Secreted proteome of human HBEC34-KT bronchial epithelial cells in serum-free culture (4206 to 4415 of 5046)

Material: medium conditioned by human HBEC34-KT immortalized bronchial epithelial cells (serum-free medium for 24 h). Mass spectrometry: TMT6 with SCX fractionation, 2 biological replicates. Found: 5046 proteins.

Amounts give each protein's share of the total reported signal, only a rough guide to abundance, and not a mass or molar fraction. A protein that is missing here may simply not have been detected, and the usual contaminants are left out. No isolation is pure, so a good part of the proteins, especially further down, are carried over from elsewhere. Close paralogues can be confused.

4206. GAD2, Glutamate decarboxylase 2 [Q05329] | 16 ppm
4207. PPP1R17, Protein phosphatase 1 regulatory subunit 17 [O96001] | 16 ppm
4208. CNOT9, CCR4-NOT transcription complex subunit 9 [Q92600] | 16 ppm
4209. RPA3, Replication protein A 14 kDa subunit [P35244] | 16 ppm
4210. CCNH, Cyclin-H [P51946] | 16 ppm
4211. SURF6, Surfeit locus protein 6 [O75683] | 15 ppm
4212. LAMTOR1, Ragulator complex protein LAMTOR1 [Q6IAA8] | 15 ppm
4213. FDFT1, Squalene synthase [P37268] | 15 ppm
4214. CCDC80, Coiled-coil domain-containing protein 80 [Q76M96] | 15 ppm
4215. TOMM40, Mitochondrial import receptor subunit TOM40 homolog [O96008] | 15 ppm
4216. MALT1, Mucosa-associated lymphoid tissue lymphoma translocation protein 1 [Q9UDY8] | 15 ppm
4217. OTUD7B, OTU domain-containing protein 7B [Q6GQQ9] | 15 ppm
4218. IRAK4, Interleukin-1 receptor-associated kinase 4 [Q9NWZ3] | 15 ppm
4219. EMC7, Endoplasmic reticulum membrane protein complex subunit 7 [Q9NPA0] | 15 ppm
4220. CTU2, Cytoplasmic tRNA 2-thiolation protein 2 [Q2VPK5] | 15 ppm
4221. FAR1, Fatty acyl-CoA reductase 1 [Q8WVX9] | 15 ppm
4222. EHMT2, Histone-lysine N-methyltransferase EHMT2 [Q96KQ7] | 15 ppm
4223. RYBP, RING1 and YY1-binding protein [Q8N488] | 15 ppm
4224. SF3B6, Splicing factor 3B subunit 6 [Q9Y3B4] | 15 ppm
4225. LMTK2, Serine/threonine-protein kinase LMTK2 [Q8IWU2] | 15 ppm
4226. BAG5, BAG family molecular chaperone regulator 5 [Q9UL15] | 15 ppm
4227. TSPAN9, Tetraspanin-9 [O75954] | 15 ppm
4228. PHC2, Polyhomeotic-like protein 2 [Q8IXK0] | 15 ppm
4229. SDF2, Stromal cell-derived factor 2 [Q99470] | 15 ppm
4230. SEC31B, Protein transport protein Sec31B [Q9NQW1] | 15 ppm
4231. RRAGD, Ras-related GTP-binding protein D [Q9NQL2] | 15 ppm
4232. GSE1, Genetic suppressor element 1 [Q14687] | 15 ppm
4233. NT5C3A, Cytosolic 5'-nucleotidase 3A [Q9H0P0] | 15 ppm
4234. LAS1L, Ribosomal biogenesis protein LAS1L [Q9Y4W2] | 15 ppm
4235. AK5, Adenylate kinase isoenzyme 5 [Q9Y6K8] | 15 ppm
4236. EIF2AK4, eIF-2-alpha kinase GCN2 [Q9P2K8] | 15 ppm
4237. TTC39C, Tetratricopeptide repeat protein 39C [Q8N584] | 15 ppm
4238. ERLEC1, Endoplasmic reticulum lectin 1 [Q96DZ1] | 15 ppm
4239. DHX40, Probable ATP-dependent RNA helicase DHX40 [Q8IX18] | 15 ppm
4240. NAXD, ATP-dependent (S)-NAD(P)H-hydrate dehydratase [Q8IW45] | 15 ppm
4241. BMS1, Ribosome biogenesis protein BMS1 homolog [Q14692] | 15 ppm
4242. MRPS35, Small ribosomal subunit protein mS35 [P82673] | 15 ppm
4243. NOP9, Nucleolar protein 9 [Q86U38] | 15 ppm
4244. CPVL, Probable serine carboxypeptidase CPVL [Q9H3G5] | 15 ppm
4245. NDUFA2, NADH dehydrogenase [ubiquinone] 1 alpha subcomplex subunit 2 [O43678] | 15 ppm
4246. TRABD, TraB domain-containing protein [Q9H4I3] | 15 ppm
4247. SLC39A7, Zinc transporter SLC39A7 [Q92504] | 15 ppm
4248. NOP16, Nucleolar protein 16 [Q9Y3C1] | 15 ppm
4249. GPALPP1, GPALPP motifs-containing protein 1 [Q8IXQ4] | 15 ppm
4250. NDUFC2, NADH dehydrogenase [ubiquinone] 1 subunit C2 [O95298] | 15 ppm
4251. SSR2, Translocon-associated protein subunit beta [P43308] | 15 ppm
4252. NADK2, NAD kinase 2, mitochondrial [Q4G0N4] | 15 ppm
4253. PDF, Peptide deformylase, mitochondrial [Q9HBH1] | 15 ppm
4254. ORC2, Origin recognition complex subunit 2 [Q13416] | 15 ppm
4255. LRWD1, Leucine-rich repeat and WD repeat-containing protein 1 [Q9UFC0] | 15 ppm
4256. NDUFB5, NADH dehydrogenase [ubiquinone] 1 beta subcomplex subunit 5, mitochondrial [O43674] | 15 ppm
4257. PTRH2, Peptidyl-tRNA hydrolase 2, mitochondrial [Q9Y3E5] | 15 ppm
4258. CPSF4, Cleavage and polyadenylation specificity factor subunit 4 [O95639] | 15 ppm
4259. GATD1, Glutamine amidotransferase-like class 1 domain-containing protein 1 [Q8NB37] | 15 ppm
4260. PLXNB1, Plexin-B1 [O43157] | 15 ppm
4261. BRMS1L, Breast cancer metastasis-suppressor 1-like protein [Q5PSV4] | 15 ppm
4262. TBC1D10B, TBC1 domain family member 10B [Q4KMP7] | 15 ppm
4263. MSI2, RNA-binding protein Musashi homolog 2 [Q96DH6] | 15 ppm
4264. SURF1, Surfeit locus protein 1 [Q15526] | 15 ppm
4265. DPH7, Diphthine methyltransferase [Q9BTV6] | 15 ppm
4266. ATAD1, Outer mitochondrial transmembrane helix translocase [Q8NBU5] | 15 ppm
4267. SOWAHC, Ankyrin repeat domain-containing protein SOWAHC [Q53LP3] | 15 ppm
4268. DYNC2H1, Cytoplasmic dynein 2 heavy chain 1 [Q8NCM8] | 15 ppm
4269. TAX1BP3, Tax1-binding protein 3 [O14907] | 15 ppm
4270. PPIL2, RING-type E3 ubiquitin-protein ligase PPIL2 [Q13356] | 15 ppm
4271. RIPOR1, Rho family-interacting cell polarization regulator 1 [Q6ZS17] | 15 ppm
4272. POLR2G, DNA-directed RNA polymerase II subunit RPB7 [P62487] | 14 ppm
4273. EPHX2, Bifunctional epoxide hydrolase 2 [P34913] | 14 ppm
4274. GTF3C2, General transcription factor 3C polypeptide 2 [Q8WUA4] | 14 ppm
4275. LLPH, Protein LLP homolog [Q9BRT6] | 14 ppm
4276. FOXJ2, Forkhead box protein J2 [Q9P0K8] | 14 ppm
4277. VPS37C, Vacuolar protein sorting-associated protein 37C [A5D8V6] | 14 ppm
4278. MRPL9, Large ribosomal subunit protein bL9m [Q9BYD2] | 14 ppm
4279. PELP1, Proline-, glutamic acid- and leucine-rich protein 1 [Q8IZL8] | 14 ppm
4280. PPFIA3, Liprin-alpha-3 [O75145] | 14 ppm
4281. GET3, ATPase GET3 [O43681] | 14 ppm
4282. MAP2K7, Dual specificity mitogen-activated protein kinase kinase 7 [O14733] | 14 ppm
4283. TMED8, Protein TMED8 [Q6PL24] | 14 ppm
4284. ARSA, Arylsulfatase A [P15289] | 14 ppm
4285. AP3S1, AP-3 complex subunit sigma-1 [Q92572] | 14 ppm
4286. SAMD4B, Protein Smaug homolog 2 [Q5PRF9] | 14 ppm
4287. HYPK, Huntingtin-interacting protein K [Q9NX55] | 14 ppm
4288. SMG8, Nonsense-mediated mRNA decay factor SMG8 [Q8ND04] | 14 ppm
4289. PLA2G4A, Cytosolic phospholipase A2 [P47712] | 14 ppm
4290. ZBTB11, Zinc finger and BTB domain-containing protein 11 [O95625] | 14 ppm
4291. TXNL4A, Thioredoxin-like protein 4A [P83876] | 14 ppm
4292. TRAPPC6B, Trafficking protein particle complex subunit 6B [Q86SZ2] | 14 ppm
4293. MAIP1, m-AAA protease-interacting protein 1, mitochondrial [Q8WWC4] | 14 ppm
4294. COG3, Conserved oligomeric Golgi complex subunit 3 [Q96JB2] | 14 ppm
4295. DACH1, Dachshund homolog 1 [Q9UI36] | 14 ppm
4296. KLF13, Krueppel-like factor 13 [Q9Y2Y9] | 14 ppm
4297. ATP13A3, Polyamine-transporting ATPase 13A3 [Q9H7F0] | 14 ppm
4298. NFYB, Nuclear transcription factor Y subunit beta [P25208] | 14 ppm
4299. RIMBP2, RIMS-binding protein 2 [O15034] | 14 ppm
4300. PTER, N-acetyltaurine hydrolase [Q96BW5] | 14 ppm
4301. SHROOM2, Protein Shroom2 [Q13796] | 14 ppm
4302. CC2D1B, Coiled-coil and C2 domain-containing protein 1B [Q5T0F9] | 14 ppm
4303. ICOSLG, ICOS ligand [O75144] | 14 ppm
4304. UNC119, Protein unc-119 homolog A [Q13432] | 14 ppm
4305. MASTL, Serine/threonine-protein kinase greatwall [Q96GX5] | 14 ppm
4306. SSR3, Translocon-associated protein subunit gamma [Q9UNL2] | 14 ppm
4307. FUNDC2, FUN14 domain-containing protein 2 [Q9BWH2] | 14 ppm
4308. INTS1, Integrator complex subunit 1 [Q8N201] | 14 ppm
4309. RNF31, E3 ubiquitin-protein ligase RNF31 [Q96EP0] | 14 ppm
4310. UBR2, E3 ubiquitin-protein ligase UBR2 [Q8IWV8] | 14 ppm
4311. WDFY1, WD repeat and FYVE domain-containing protein 1 [Q8IWB7] | 14 ppm
4312. TTC19, Tetratricopeptide repeat protein 19, mitochondrial [Q6DKK2] | 14 ppm
4313. SMPDL3B, Acid sphingomyelinase-like phosphodiesterase 3b [Q92485] | 14 ppm
4314. MRPL27, Large ribosomal subunit protein bL27m [Q9P0M9] | 14 ppm
4315. SMTN, Smoothelin [P53814] | 14 ppm
4316. ISY1, Pre-mRNA-splicing factor ISY1 homolog [Q9ULR0] | 14 ppm
4317. ACAD8, Isobutyryl-CoA dehydrogenase, mitochondrial [Q9UKU7] | 14 ppm
4318. TOMM20, Mitochondrial import receptor subunit TOM20 homolog [Q15388] | 14 ppm
4319. C2orf49, Ashwin [Q9BVC5] | 14 ppm
4320. MAD2L2, Mitotic spindle assembly checkpoint protein MAD2B [Q9UI95] | 14 ppm
4321. MTM1, Myotubularin [Q13496] | 14 ppm
4322. GPCPD1, Glycerophosphocholine phosphodiesterase GPCPD1 [Q9NPB8] | 14 ppm
4323. CETN3, Centrin-3 [O15182] | 14 ppm
4324. GSPT2, Eukaryotic peptide chain release factor GTP-binding subunit ERF3B [Q8IYD1] | 14 ppm
4325. RLIG1, RNA ligase 1 [Q8N999] | 14 ppm
4326. GPSM1, G-protein-signaling modulator 1 [Q86YR5] | 14 ppm
4327. POLR1G, DNA-directed RNA polymerase I subunit RPA34 [O15446] | 14 ppm
4328. EMILIN3, EMILIN-3 [Q9NT22] | 14 ppm
4329. SLC7A1, High affinity cationic amino acid transporter 1 [P30825] | 14 ppm
4330. PHF8, Histone lysine demethylase PHF8 [Q9UPP1] | 14 ppm
4331. WAPL, Wings apart-like protein homolog [Q7Z5K2] | 14 ppm
4332. MSH3, DNA mismatch repair protein Msh3 [P20585] | 14 ppm
4333. VSTM2A, V-set and transmembrane domain-containing protein 2A [Q8TAG5] | 14 ppm
4334. PREX1, Phosphatidylinositol 3,4,5-trisphosphate-dependent Rac exchanger 1 protein [Q8TCU6] | 14 ppm
4335. XIAP, E3 ubiquitin-protein ligase XIAP [P98170] | 13 ppm
4336. HMMR, Hyaluronan mediated motility receptor [O75330] | 13 ppm
4337. DHRS4L1, Putative dehydrogenase/reductase SDR family member 4-like 1 [P0CG22] | 13 ppm
4338. NOL9, Polynucleotide 5'-hydroxyl-kinase NOL9 [Q5SY16] | 13 ppm
4339. DPM1, Dolichol-phosphate mannosyltransferase subunit 1 [O60762] | 13 ppm
4340. SH2B1, SH2B adapter protein 1 [Q9NRF2] | 13 ppm
4341. HEPACAM2, HEPACAM family member 2 [A8MVW5] | 13 ppm
4342. CCNA2, Cyclin-A2 [P20248] | 13 ppm
4343. ATG2B, Autophagy-related protein 2 homolog B [Q96BY7] | 13 ppm
4344. MRPS18A, Large ribosomal subunit protein mL66 [Q9NVS2] | 13 ppm
4345. CASKIN2, Caskin-2 [Q8WXE0] | 13 ppm
4346. SCAMP2, Secretory carrier-associated membrane protein 2 [O15127] | 13 ppm
4347. NDUFS6, NADH dehydrogenase [ubiquinone] iron-sulfur protein 6, mitochondrial [O75380] | 13 ppm
4348. PKN2, Serine/threonine-protein kinase N2 [Q16513] | 13 ppm
4349. SRL, Sarcalumenin [Q86TD4] | 13 ppm
4350. RABGAP1L, Rab GTPase-activating protein 1-like [Q5R372] | 13 ppm
4351. ACHE, Acetylcholinesterase [P22303] | 13 ppm
4352. RGS10, Regulator of G-protein signaling 10 [O43665] | 13 ppm
4353. TASOR, Protein TASOR [Q9UK61] | 13 ppm
4354. TAF5, Transcription initiation factor TFIID subunit 5 [Q15542] | 13 ppm
4355. KLHL14, Kelch-like protein 14 [Q9P2G3] | 13 ppm
4356. PIGS, GPI-anchor transamidase component PIGS [Q96S52] | 13 ppm
4357. WDR41, WD repeat-containing protein 41 [Q9HAD4] | 13 ppm
4358. HELLS, Lymphoid-specific helicase [Q9NRZ9] | 13 ppm
4359. BSDC1, BSD domain-containing protein 1 [Q9NW68] | 13 ppm
4360. TMEM245, Transmembrane protein 245 [Q9H330] | 13 ppm
4361. TGFB1, Transforming growth factor beta-1 proprotein [P01137] | 13 ppm
4362. SFXN3, Sideroflexin-3 [Q9BWM7] | 13 ppm
4363. SUCO, SUN domain-containing ossification factor [Q9UBS9] | 13 ppm
4364. POLG, DNA polymerase subunit gamma-1 [P54098] | 13 ppm
4365. CXorf38, Uncharacterized protein CXorf38 [Q8TB03] | 13 ppm
4366. NPTN, Neuroplastin [Q9Y639] | 13 ppm
4367. TP53, Cellular tumor antigen p53 [P04637] | 13 ppm
4368. TAB1, TGF-beta-activated kinase 1 and MAP3K7-binding protein 1 [Q15750] | 13 ppm
4369. NSMCE1, Non-structural maintenance of chromosomes element 1 homolog [Q8WV22] | 13 ppm
4370. NME3, Nucleoside diphosphate kinase 3 [Q13232] | 13 ppm
4371. KRT7, Keratin, type II cytoskeletal 7 [P08729] | 13 ppm
4372. B4GALNT1, Beta-1,4 N-acetylgalactosaminyltransferase 1 [Q00973] | 13 ppm
4373. SEMA4C, Semaphorin-4C [Q9C0C4] | 13 ppm
4374. ILDR2, Immunoglobulin-like domain-containing receptor 2 [Q71H61] | 13 ppm
4375. COQ7, NADPH-dependent 3-demethoxyubiquinone 3-hydroxylase, mitochondrial [Q99807] | 13 ppm
4376. ALKBH5, RNA demethylase ALKBH5 [Q6P6C2] | 13 ppm
4377. RPP30, Ribonuclease P protein subunit p30 [P78346] | 13 ppm
4378. BCKDK, Branched-chain alpha-ketoacid dehydrogenase kinase [O14874] | 13 ppm
4379. SETDB1, Histone-lysine N-methyltransferase SETDB1 [Q15047] | 13 ppm
4380. DGLUCY, D-glutamate cyclase, mitochondrial [Q7Z3D6] | 13 ppm
4381. MELK, Maternal embryonic leucine zipper kinase [Q14680] | 13 ppm
4382. EEPD1, Endonuclease/exonuclease/phosphatase family domain-containing protein 1 [Q7L9B9] | 13 ppm
4383. ERAP2, Endoplasmic reticulum aminopeptidase 2 [Q6P179] | 13 ppm
4384. VPS53, Vacuolar protein sorting-associated protein 53 homolog [Q5VIR6] | 13 ppm
4385. PIP4K2A, Phosphatidylinositol 5-phosphate 4-kinase type-2 alpha [P48426] | 13 ppm
4386. MAP2K4, Dual specificity mitogen-activated protein kinase kinase 4 [P45985] | 13 ppm
4387. CWF19L2, CWF19-like protein 2 [Q2TBE0] | 13 ppm
4388. ZBTB21, Zinc finger and BTB domain-containing protein 21 [Q9ULJ3] | 13 ppm
4389. ZC3HC1, Zinc finger C3HC-type protein 1 [Q86WB0] | 12 ppm
4390. DNAAF5, Dynein axonemal assembly factor 5 [Q86Y56] | 12 ppm
4391. NT5C3B, 7-methylguanosine phosphate-specific 5'-nucleotidase [Q969T7] | 12 ppm
4392. CEP250, Centrosome-associated protein CEP250 [Q9BV73] | 12 ppm
4393. CBL, E3 ubiquitin-protein ligase CBL [P22681] | 12 ppm
4394. NR2C2AP, Nuclear receptor 2C2-associated protein [Q86WQ0] | 12 ppm
4395. PLK1, Serine/threonine-protein kinase PLK1 [P53350] | 12 ppm
4396. MAN1C1, Mannosyl-oligosaccharide 1,2-alpha-mannosidase IC [Q9NR34] | 12 ppm
4397. TMF1, TATA element modulatory factor [P82094] | 12 ppm
4398. SYP, Synaptophysin [P08247] | 12 ppm
4399. ATG9A, Autophagy-related protein 9A [Q7Z3C6] | 12 ppm
4400. NDUFA8, NADH dehydrogenase [ubiquinone] 1 alpha subcomplex subunit 8 [P51970] | 12 ppm
4401. ATP11C, Phospholipid-transporting ATPase IG [Q8NB49] | 12 ppm
4402. CYB5A, Cytochrome b5 [P00167] | 12 ppm
4403. TRAPPC13, Trafficking protein particle complex subunit 13 [A5PLN9] | 12 ppm
4404. SF3B5, Splicing factor 3B subunit 5 [Q9BWJ5] | 12 ppm
4405. TXNL4B, Thioredoxin-like protein 4B [Q9NX01] | 12 ppm
4406. NDUFS8, NADH dehydrogenase [ubiquinone] iron-sulfur protein 8, mitochondrial [O00217] | 12 ppm
4407. PTDSS1, Phosphatidylserine synthase 1 [P48651] | 12 ppm
4408. JAG2, Protein jagged-2 [Q9Y219] | 12 ppm
4409. SLC2A14, Solute carrier family 2, facilitated glucose transporter member 14 [Q8TDB8] | 12 ppm
4410. NUMB, Protein numb homolog [P49757] | 12 ppm
4411. ACSS1, Acetyl-coenzyme A synthetase 2-like, mitochondrial [Q9NUB1] | 12 ppm
4412. KLHDC4, Kelch domain-containing protein 4 [Q8TBB5] | 12 ppm
4413. TFB2M, Dimethyladenosine transferase 2, mitochondrial [Q9H5Q4] | 12 ppm
4414. URB1, Nucleolar pre-ribosomal-associated protein 1 [O60287] | 12 ppm
4415. ARVCF, Splicing regulator ARVCF [O00192] | 12 ppm